tpx, Thiol peroxidase in Streptococcus pneumoniae

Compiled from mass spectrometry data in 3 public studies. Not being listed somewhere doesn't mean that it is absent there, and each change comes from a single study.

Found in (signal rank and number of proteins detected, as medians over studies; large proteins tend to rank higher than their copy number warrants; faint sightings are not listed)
- cultured cells — #210 of 1100 (3 studies, 120 to 410)

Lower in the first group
- Streptococcus pneumoniae strain BHN100 cultured to exponential phase; in vivo-mimicking metal medium (IVM-CDM) vs standard CDM: 4.1× (n=3)
- Streptococcus pneumoniae strain BHN418 cultured to exponential phase; in vivo-mimicking metal medium (IVM-CDM) vs standard CDM: 4.5× (n=3)